# Surface particulate polar metabolites in anticyclonic versus cyclonic eddies of the North Pacific Subtropical Gyre

Surface seawater (25 m) was filtered on 0.2 µm filters in an anticyclonic eddy and in a cyclonic eddy of the North Pacific Subtropical Gyre, three days apart. Anticyclonic eddies depress nutrient-rich water, while cyclonic eddies lift it toward the light. Particulate metabolites were quantified by targeted HILIC LC-MS in positive mode.

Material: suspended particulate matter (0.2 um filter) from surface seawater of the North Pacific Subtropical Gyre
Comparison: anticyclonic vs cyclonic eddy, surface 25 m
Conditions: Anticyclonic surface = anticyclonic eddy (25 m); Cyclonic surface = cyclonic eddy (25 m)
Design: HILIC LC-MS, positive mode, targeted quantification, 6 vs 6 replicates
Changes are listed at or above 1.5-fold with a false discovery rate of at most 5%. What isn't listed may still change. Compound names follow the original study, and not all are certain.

Of 58 compounds tested, none was higher and 1 lower in “Anticyclonic surface” than in “Cyclonic surface”.

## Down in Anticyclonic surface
name	factor
Guanine	2.2-fold

Guanine passes the test and is lower in anticyclonic surface particles. Each eddy is represented by two nearby stations, so place and sampling date go together with eddy type.